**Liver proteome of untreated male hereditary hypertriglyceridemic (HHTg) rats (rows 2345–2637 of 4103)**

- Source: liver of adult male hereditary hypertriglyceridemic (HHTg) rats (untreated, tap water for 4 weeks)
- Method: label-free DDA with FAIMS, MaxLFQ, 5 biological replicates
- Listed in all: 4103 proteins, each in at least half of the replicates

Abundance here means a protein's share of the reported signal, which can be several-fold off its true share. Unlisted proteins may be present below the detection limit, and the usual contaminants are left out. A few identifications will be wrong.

2345. Rab9a, Ras-related protein Rab-9A | 24 ppm
2346. Bzw2, eIF5-mimic protein 1 | 24 ppm
2347. Pfdn5, Prefoldin subunit 5 | 23 ppm
2348. Man1a2, alpha-1,2-Mannosidase | 23 ppm
2349. Arpp19, cAMP-regulated phosphoprotein 19 | 23 ppm
2350. Timm8b, Mitochondrial import inner membrane translocase subunit Tim8 B | 23 ppm
2351. Ncstn, Nicastrin | 23 ppm
2352. C2cd2 | 23 ppm
2353. Pkp2, Plakophilin-2 | 23 ppm
2354. Rabggta, Geranylgeranyl transferase type-2 subunit alpha | 23 ppm
2355. P20759, Ig gamma-1 chain C region | 23 ppm, found in 4 of 5
2356. Luc7l2, RNA-binding protein Luc7-like | 23 ppm
2357. Gabarapl2, Gamma-aminobutyric acid receptor-associated protein-like 2 | 23 ppm
2358. Proc, Vitamin K-dependent protein C | 23 ppm
2359. Anp32e, Acidic leucine-rich nuclear phosphoprotein 32 family member E | 23 ppm
2360. Soat2, Sterol O-acyltransferase 2 | 23 ppm
2361. Cul1, Cullin-1 | 23 ppm
2362. Sorbs3 | 23 ppm
2363. Sfxn5, Sideroflexin-5 | 23 ppm
2364. Upp1, Uridine phosphorylase | 23 ppm
2365. Sae1, SUMO-activating enzyme subunit 1 | 23 ppm
2366. Mrpl46, Large ribosomal subunit protein mL46 | 23 ppm
2367. Nup205, Nucleoporin 205 | 23 ppm
2368. Zc3hav1, Zinc finger CCCH-type antiviral protein 1 | 23 ppm
2369. Rpl36a, Large ribosomal subunit protein eL42 | 23 ppm
2370. A0A0G2JZQ1 | 23 ppm
2371. Cog2, Conserved oligomeric Golgi complex subunit 2 | 23 ppm
2372. Nubp1, Cytosolic Fe-S cluster assembly factor NUBP1 | 23 ppm
2373. Nfic, Nuclear factor 1 | 23 ppm
2374. Ndufaf4, NADH dehydrogenase [ubiquinone] 1 alpha subcomplex assembly factor 4 | 23 ppm
2375. Tomm20, Mitochondrial import receptor subunit TOM20 homolog | 23 ppm
2376. Tmx1, Thioredoxin-related transmembrane protein 1 | 23 ppm
2377. Usp24, Ubiquitin carboxyl-terminal hydrolase | 23 ppm
2378. Guk1, Guanylate kinase | 23 ppm
2379. Slc7a2, Cationic amino acid transporter 2 | 23 ppm
2380. Parvb, Parvin, beta | 23 ppm
2381. Trmu, Mitochondrial tRNA-specific 2-thiouridylase 1 | 23 ppm
2382. Bri3bp, Bri3 binding protein | 23 ppm, found in 4 of 5
2383. Mrps7, Small ribosomal subunit protein uS7m | 23 ppm
2384. Dnajc8, DnaJ homolog subfamily C member 8 | 23 ppm
2385. Commd9, COMM domain containing 9 | 23 ppm
2386. Scrib, Protein scribble homolog | 23 ppm
2387. Thtpa, Thiamine-triphosphatase | 23 ppm
2388. Clec4f, C-type lectin domain family 4 member F | 23 ppm
2389. Get4, Sad1 and UNC84 domain containing 1 | 23 ppm
2390. Apoa5, Apolipoprotein A-V | 23 ppm
2391. Dcaf8, DDB1- and CUL4-associated factor 8 | 23 ppm
2392. Uba6, Ubiquitin-like modifier-activating enzyme 6 | 23 ppm
2393. Siae, Sialate O-acetylesterase | 23 ppm
2394. Pign, GPI ethanolamine phosphate transferase 1 | 22 ppm
2395. Pts, 6-pyruvoyl tetrahydrobiopterin synthase | 22 ppm
2396. Erc1, ELKS/Rab6-interacting/CAST family member 1 | 22 ppm
2397. Nat2, Arylamine N-acetyltransferase 2 | 22 ppm
2398. Mrpl2, Large ribosomal subunit protein uL2m | 22 ppm
2399. Dynlrb1, Dynein light chain roadblock-type 1 | 22 ppm
2400. Emc4, ER membrane protein complex subunit 4 | 22 ppm
2401. Ninj1, Ninjurin-1 | 22 ppm
2402. Itga5, Integrin subunit alpha 5 | 22 ppm
2403. Zc3h15, Zinc finger CCCH domain-containing protein 15 | 22 ppm
2404. Ddx18, ATP-dependent RNA helicase | 22 ppm
2405. Cd68, Macrosialin | 22 ppm
2406. Ralgapa2, Ral GTPase-activating protein subunit alpha-2 | 22 ppm
2407. U2surp, U2 snRNP-associated SURP domain containing | 22 ppm
2408. Pi4k2a, Phosphatidylinositol 4-kinase type 2-alpha | 22 ppm
2409. Fam98b, Family with sequence similarity 98, member B | 22 ppm
2410. Srp9, Signal recognition particle 9 kDa protein | 22 ppm
2411. Usp10, Ubiquitin carboxyl-terminal hydrolase 10 | 22 ppm
2412. Cul3, Cullin-3 | 22 ppm
2413. Chid1, Chitinase domain-containing protein 1 | 22 ppm
2414. Lamtor1, Ragulator complex protein LAMTOR1 | 22 ppm
2415. Chd4, Chromodomain-helicase-DNA-binding protein 4 | 22 ppm
2416. Nfkb2 | 22 ppm
2417. Sf3a3, Splicing factor 3a, subunit 3 | 22 ppm
2418. Slc28a2, Sodium/nucleoside cotransporter 2 | 22 ppm
2419. Apoc4, Apolipoprotein C-IV | 22 ppm, found in 4 of 5
2420. Pcyt1a, Choline-phosphate cytidylyltransferase A | 22 ppm
2421. Gns, N-acetylglucosamine-6-sulfatase | 22 ppm
2422. Ppp5c, Serine/threonine-protein phosphatase 5 | 22 ppm
2423. Ccdc25, Coiled-coil domain-containing protein 25 | 22 ppm
2424. Slc33a1, Acetyl-coenzyme A transporter 1 | 22 ppm
2425. Bcl2l13, Bcl2-like 13 | 22 ppm
2426. Epn1, Epsin-1 | 22 ppm
2427. Pctp, Phosphatidylcholine transfer protein | 22 ppm
2428. Slc43a1, Solute carrier family 43 member 1 | 22 ppm, found in 4 of 5
2429. C6, Complement component C6 | 22 ppm
2430. Taf15, TATA-box binding protein associated factor 15 | 22 ppm
2431. Rnf114, E3 ubiquitin-protein ligase RNF114 | 22 ppm
2432. Lratd2, LRAT domain containing 2 | 22 ppm
2433. Stau1, Double-stranded RNA-binding protein Staufen homolog 1 | 22 ppm
2434. Akap9, A-kinase anchoring protein 9 | 22 ppm
2435. Cab39, Calcium binding protein 39 | 22 ppm
2436. Pfdn4, Prefoldin subunit 4 | 22 ppm
2437. Mre11, Double-strand break repair protein MRE11 | 22 ppm
2438. Smarcc2, SWI/SNF related, matrix associated, actin dependent regulator of chromatin, subfamily c, member 2 | 22 ppm
2439. Rap1a, Ras-related protein Rap-1A | 22 ppm, found in 4 of 5
2440. Denr, Density-regulated protein | 22 ppm
2441. Lzic, Protein LZIC | 22 ppm
2442. Ufd1, Ubiquitin recognition factor in ER-associated degradation protein 1 | 22 ppm
2443. Tns1, Tensin 1 | 22 ppm
2444. Fads6, Fatty acid desaturase 6 | 22 ppm
2445. Ube3c, Ubiquitin-protein ligase E3C | 22 ppm
2446. Maip1, m-AAA protease-interacting protein 1, mitochondrial | 22 ppm
2447. Akt2, RAC-beta serine/threonine-protein kinase | 22 ppm
2448. Wdr11, WD repeat domain 11 | 22 ppm
2449. Tomm22, Mitochondrial import receptor subunit TOM22 homolog | 22 ppm
2450. Ruvbl2, RuvB-like helicase | 22 ppm
2451. Sf1, Splicing factor 1 | 22 ppm
2452. Polr2d, RNA polymerase II subunit D | 22 ppm
2453. Vmp1, Vacuole membrane protein 1 | 22 ppm
2454. Faf2, FAS-associated factor 2 | 21 ppm
2455. Des, Desmin | 21 ppm
2456. Ctbp1, C-terminal-binding protein 1 | 21 ppm
2457. Cd99, Cd99 protein | 21 ppm
2458. Nckap1, Nck-associated protein 1 | 21 ppm
2459. Snrpf, Small nuclear ribonucleoprotein F | 21 ppm
2460. Safb, Scaffold attachment factor B1 | 21 ppm
2461. Focad, Focadhesin | 21 ppm
2462. Eif2ak2, Interferon-induced, double-stranded RNA-activated protein kinase | 21 ppm
2463. Pbxip1, Pre-B-cell leukemia transcription factor-interacting protein 1 | 21 ppm
2464. Naa50, N-alpha-acetyltransferase 50 | 21 ppm
2465. Vps35l, VPS35 endosomal protein-sorting factor-like | 21 ppm
2466. Actr1a, Alpha-centractin | 21 ppm
2467. Commd10, COMM domain containing 10 | 21 ppm
2468. Hnrnph1, Heterogeneous nuclear ribonucleoprotein H | 21 ppm
2469. Arhgdib | 21 ppm
2470. Mmaa, Metabolism of cobalamin associated A | 21 ppm
2471. Fermt3, FERM domain containing kindlin 3 | 21 ppm
2472. Ptpn6, Tyrosine-protein phosphatase non-receptor type 6 | 21 ppm
2473. Bnip1, Vesicle transport protein SEC20 | 21 ppm
2474. Gnl1, Guanine nucleotide-binding protein-like 1 | 21 ppm
2475. Rcn1, Reticulocalbin-1 | 21 ppm
2476. Mx2, Interferon-induced GTP-binding protein Mx2 | 21 ppm
2477. Mov10l1, RNA helicase | 21 ppm, found in 3 of 5
2478. Rnf14 | 21 ppm
2479. Rbbp4, RB binding protein 4, chromatin remodeling factor like 1 | 21 ppm
2480. Cyp2d3, Cytochrome P450 2D3 | 21 ppm
2481. Cyrib, Fam49b protein | 21 ppm
2482. Grb14, Growth factor receptor-bound protein 14 | 21 ppm
2483. Abcf3, ATP-binding cassette sub-family F member 3 | 21 ppm, found in 4 of 5
2484. Acot8, Acyl-coenzyme A thioesterase 8 | 21 ppm
2485. Ppp6c, Serine/threonine-protein phosphatase 6 catalytic subunit | 21 ppm
2486. Pin1, Peptidyl-prolyl cis-trans isomerase | 21 ppm
2487. Mrpl3, Large ribosomal subunit protein uL3m | 21 ppm
2488. Stat5b, Signal transducer and activator of transcription 5B | 21 ppm
2489. Sec16a, Protein transport protein sec16 | 21 ppm
2490. Ccz1, CCZ1 homolog, vacuolar protein trafficking and biogenesis associated | 21 ppm
2491. Raf1, RAF proto-oncogene serine/threonine-protein kinase | 21 ppm
2492. Mrpl37, Large ribosomal subunit protein mL37 | 21 ppm
2493. Kif5b, Kinesin-1 heavy chain | 21 ppm
2494. Dpagt1, UDP-N-acetylglucosamine--dolichyl-phosphate N-acetylglucosaminephosphotransferase | 21 ppm, found in 4 of 5
2495. Mat2a, S-adenosylmethionine synthase isoform type-2 | 21 ppm, found in 4 of 5
2496. Agpat2, 1-acyl-sn-glycerol-3-phosphate acyltransferase | 21 ppm
2497. Tmod3 | 21 ppm
2498. Cdh1, Cadherin-1 | 21 ppm
2499. Ifi35 | 21 ppm
2500. Mug2, Murinoglobulin-2 | 21 ppm
2501. Eml4, Echinoderm microtubule-associated protein-like 4 | 21 ppm
2502. Bckdk, Branched-chain alpha-ketoacid dehydrogenase kinase | 21 ppm
2503. Hsd3b7, 3 beta-hydroxysteroid dehydrogenase type 7 | 20 ppm
2504. Vamp7, Vesicle-associated membrane protein 7 | 20 ppm
2505. Trabd, TraB domain containing | 20 ppm
2506. Lpcat3, Lysophospholipid acyltransferase 5 | 20 ppm
2507. Ces2g, Carboxylic ester hydrolase | 20 ppm
2508. Tagln, Transgelin | 20 ppm
2509. Pex1, Peroxisomal ATPase PEX1 | 20 ppm
2510. Plcd1, 1-phosphatidylinositol 4,5-bisphosphate phosphodiesterase delta-1 | 20 ppm
2511. Tmem11, Transmembrane protein 11, mitochondrial | 20 ppm
2512. Abhd6, Monoacylglycerol lipase ABHD6 | 20 ppm
2513. Ca8, Carbonic anhydrase-related protein | 20 ppm
2514. Cc2d1b, Coiled-coil and C2 domain-containing protein 1B | 20 ppm
2515. Phf3, PHD finger protein 3 | 20 ppm
2516. Zyx, Zyxin | 20 ppm
2517. Eif4g2 | 20 ppm
2518. Hdac2, Histone deacetylase | 20 ppm
2519. Aamdc, Mth938 domain-containing protein | 20 ppm
2520. Acbd4, Acyl-CoA-binding domain-containing protein 4 | 20 ppm
2521. Tex264 | 20 ppm
2522. Cxadr, Coxsackievirus and adenovirus receptor homolog | 20 ppm
2523. Tnpo1, Transportin-1 | 20 ppm
2524. Pik3c3, Phosphatidylinositol 3-kinase catalytic subunit type 3 | 20 ppm
2525. Nudt8 | 20 ppm
2526. Nudt16, U8 snoRNA-decapping enzyme | 20 ppm
2527. Polr2b, DNA-directed RNA polymerase | 20 ppm
2528. Ptcd3, Small ribosomal subunit protein mS39 | 20 ppm
2529. Wasl, Actin nucleation-promoting factor WASL | 20 ppm
2530. Slc6a12, Sodium- and chloride-dependent betaine transporter | 20 ppm
2531. Skic2, SKI2 subunit of superkiller complex | 20 ppm
2532. Prps2, Ribose-phosphate pyrophosphokinase 2 | 20 ppm
2533. Stx17, Syntaxin-17 | 20 ppm
2534. Rab21, Ras-related protein Rab-21 | 20 ppm
2535. Cygb, Cytoglobin | 20 ppm
2536. Snrnp40, U5 small nuclear ribonucleoprotein 40 kDa protein | 20 ppm
2537. Sugt1, Protein SGT1 homolog | 20 ppm
2538. Zw10, Centromere/kinetochore protein zw10 homolog | 20 ppm
2539. Farp2, FERM, ARHGEF and pleckstrin domain-containing protein 2 | 20 ppm
2540. Itgb2, Integrin beta | 20 ppm
2541. Mfn1, Mitofusin-1 | 20 ppm
2542. Crot, Peroxisomal carnitine O-octanoyltransferase | 20 ppm
2543. Acot7, Cytosolic acyl coenzyme A thioester hydrolase | 20 ppm
2544. Tep1, Telomerase protein component 1 | 20 ppm
2545. Nif3l1, NIF3-like protein 1 | 20 ppm
2546. Nudt14, Uridine diphosphate glucose pyrophosphatase NUDT14 | 20 ppm, found in 4 of 5
2547. Snx9 | 20 ppm
2548. Prxl2b, Prostamide/prostaglandin F synthase | 20 ppm
2549. Nudt2, Bis(5'-nucleosyl)-tetraphosphatase [asymmetrical] | 20 ppm
2550. Mrpl21, Large ribosomal subunit protein bL21m | 20 ppm
2551. LOC100912012 | 20 ppm
2552. Cd14, Monocyte differentiation antigen CD14 | 20 ppm
2553. Mmgt1, ER membrane protein complex subunit 5 | 20 ppm
2554. Cisd3, CDGSH iron sulfur domain 3 | 20 ppm
2555. Ppp2r5d, Serine/threonine-protein phosphatase 2A 56 kDa regulatory subunit | 20 ppm
2556. Eloc, Elongin-C | 20 ppm
2557. Emc6, ER membrane protein complex subunit 6 | 20 ppm, found in 4 of 5
2558. Nup155, Nuclear pore complex protein Nup155 | 19 ppm
2559. Aspa, Aspartoacylase | 19 ppm
2560. Dysf, Dysferlin | 19 ppm
2561. Mycbp | 19 ppm
2562. Ubl4a, Ubiquitin-like protein 4A | 19 ppm
2563. Eny2, Transcription and mRNA export factor ENY2 | 19 ppm
2564. Golga2, Golgin subfamily A member 2 | 19 ppm
2565. Palmd, Palmdelphin | 19 ppm
2566. Csnk1a1, Casein kinase I isoform alpha | 19 ppm
2567. Scarb1, Scavenger receptor class B member 1 | 19 ppm
2568. Rtp4 | 19 ppm
2569. Nadsyn1, Glutamine-dependent NAD(+) synthetase | 19 ppm
2570. Parp14, Poly [ADP-ribose] polymerase | 19 ppm
2571. Slc38a4, Sodium-coupled neutral amino acid transporter 4 | 19 ppm
2572. Pex19, Peroxisomal biogenesis factor 19 | 19 ppm
2573. Actr10, Actin-related protein 10 | 19 ppm
2574. RGD1307595, Enhancer of rudimentary homolog | 19 ppm
2575. Tbl1xr1, F-box-like/WD repeat-containing protein TBL1XR1 | 19 ppm
2576. Trappc12, Trafficking protein particle complex subunit 12 | 19 ppm
2577. Pex5, Peroxisomal targeting signal 1 receptor | 19 ppm
2578. Ermp1, Endoplasmic reticulum metallopeptidase 1 | 19 ppm
2579. Trim21, E3 ubiquitin-protein ligase TRIM21 | 19 ppm
2580. Edc4, Enhancer of mRNA-decapping protein 4 | 19 ppm
2581. Cmc2, COX assembly mitochondrial protein | 19 ppm
2582. Tor1aip1, Torsin-1A-interacting protein 1 | 19 ppm
2583. Pcid2, PCI domain-containing protein 2 | 19 ppm
2584. Mipep, Mitochondrial intermediate peptidase | 19 ppm
2585. Igbp1, Immunoglobulin-binding protein 1 | 19 ppm
2586. Stard5, StAR-related lipid transfer protein 5 | 19 ppm
2587. Cyp4b1, Cytochrome P450 4B1 | 19 ppm
2588. Dpm3, Dolichol-phosphate mannosyltransferase subunit 3 | 19 ppm
2589. Ykt6, Synaptobrevin homolog YKT6 | 19 ppm
2590. Mrpl24, Large ribosomal subunit protein uL24m | 19 ppm
2591. Atxn2l, Ataxin 2-like | 19 ppm
2592. Phka2 | 19 ppm
2593. Sra1, Steroid receptor RNA activator 1 | 19 ppm
2594. Dhodh, Dihydroorotate dehydrogenase (quinone), mitochondrial | 19 ppm
2595. Snap23, Synaptosomal-associated protein 23 | 19 ppm
2596. Swap70, Switching B-cell complex subunit SWAP70 | 19 ppm
2597. Fkbp15, Peptidyl-prolyl cis-trans isomerase | 19 ppm
2598. Plekha7, Pleckstrin homology domain containing A7 | 19 ppm
2599. Myh11, Myosin-11 | 19 ppm
2600. Golga3, Golgin A3 | 19 ppm
2601. Smpd1, Sphingomyelin phosphodiesterase | 19 ppm
2602. Tbrg4, FAST kinase domain-containing protein 4 | 19 ppm
2603. Slco2a1, Solute carrier organic anion transporter family member 2A1 | 19 ppm, found in 4 of 5
2604. Prcp, Lysosomal Pro-X carboxypeptidase | 19 ppm
2605. Dst, Dystonin | 19 ppm
2606. F7FA68 | 19 ppm
2607. Paox | 19 ppm
2608. Snrpa1, Small nuclear ribonucleoprotein polypeptide A' | 19 ppm
2609. Tut7, RNA uridylyltransferase | 19 ppm
2610. A0A0G2JXG5 | 19 ppm
2611. Parp1, Poly [ADP-ribose] polymerase 1 | 19 ppm
2612. Gucy1b1, Guanylate cyclase soluble subunit beta-1 | 19 ppm
2613. Snx1, Sorting nexin-1 | 19 ppm
2614. Snrpd1 | 19 ppm
2615. Dync1li2, Cytoplasmic dynein 1 light intermediate chain 2 | 19 ppm
2616. Orm1, Alpha-1-acid glycoprotein | 19 ppm
2617. Abcf2, ATP binding cassette subfamily F member 2 | 19 ppm
2618. Gnpat, Dihydroxyacetone phosphate acyltransferase | 18 ppm
2619. Ndufaf3, NADH dehydrogenase [ubiquinone] 1 alpha subcomplex assembly factor 3 | 18 ppm
2620. Rbm25, RNA binding motif protein 25 | 18 ppm
2621. Tatdn1, Deoxyribonuclease TATDN1 | 18 ppm
2622. Dnajc13, DnaJ heat shock protein family (Hsp40) member C13 | 18 ppm
2623. Aip, AH receptor-interacting protein | 18 ppm
2624. Mt-nd4, NADH-ubiquinone oxidoreductase chain 4 | 18 ppm
2625. Hnf4a, Hepatocyte nuclear factor 4-alpha | 18 ppm, found in 4 of 5
2626. Vps26b, VPS26 retromer complex component B | 18 ppm
2627. Seh1l | 18 ppm
2628. Crkl, Crk-like protein | 18 ppm
2629. C1qa, Complement C1q subcomponent subunit A | 18 ppm
2630. Klc4, Kinesin light chain 4 | 18 ppm
2631. Fxr1, RNA-binding protein FXR1 | 18 ppm
2632. Uchl5, Ubiquitin carboxyl-terminal hydrolase | 18 ppm
2633. Irak1, Interleukin-1 receptor-associated kinase 1 | 18 ppm
2634. Ralb, Ras-related protein Ral-B | 18 ppm
2635. Arap1, Arf-GAP with Rho-GAP domain, ANK repeat and PH domain-containing protein 1 | 18 ppm
2636. Drg1, Developmentally-regulated GTP-binding protein 1 | 18 ppm
2637. Kif1b, Kinesin-like protein KIF1B | 18 ppm